== RUN and FYVE domain containing 3 (RUFY3) in Macaca fascicularis ==

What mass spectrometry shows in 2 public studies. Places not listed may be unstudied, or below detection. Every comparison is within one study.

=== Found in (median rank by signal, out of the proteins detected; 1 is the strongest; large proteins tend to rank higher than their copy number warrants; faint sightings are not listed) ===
  spinal cord | rank 410 of 5200 (1 study)
  cerebral cortex | rank 420 of 5300 (1 study)

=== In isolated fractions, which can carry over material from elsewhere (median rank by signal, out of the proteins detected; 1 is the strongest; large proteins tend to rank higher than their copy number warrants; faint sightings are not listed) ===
  cerebral cortex, synaptosomes | rank 830 of 7900 (1 study)